# WDR75 – WD repeat domain 75, Sus scrofa

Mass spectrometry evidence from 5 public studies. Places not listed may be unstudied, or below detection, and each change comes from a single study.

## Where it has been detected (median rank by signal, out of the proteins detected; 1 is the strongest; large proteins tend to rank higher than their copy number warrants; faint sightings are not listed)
- granulosa cells [no. 2000 of 3700 (2 studies, 1700 to 2300)]
- anterior pituitary cells [no. 2800 of 6400 (1 study)]
- pancreatic ductal organoids [no. 3500 of 8300 (1 study)]
- endometrium [no. 2800 of 5100 (1 study)]